**GNB2 (G protein subunit beta 2) in Felis catus [M3X5T9]**

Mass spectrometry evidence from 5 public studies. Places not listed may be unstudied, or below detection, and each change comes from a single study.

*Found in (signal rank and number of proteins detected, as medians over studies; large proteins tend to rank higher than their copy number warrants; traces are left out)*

brain: no. 240 of 1300 (1 study)
adipose tissue: no. 130 of 350 (1 study)
connective tissue: no. 300 of 1800 (1 study)
blood serum: no. 360 of 1600 (1 study)
renal medulla: no. 600 of 2400 (1 study)
renal cortex: no. 710 of 2600 (1 study)
heart: no. 330 of 530 (1 study)
skeletal muscle: no. 1100 of 2100 (1 study)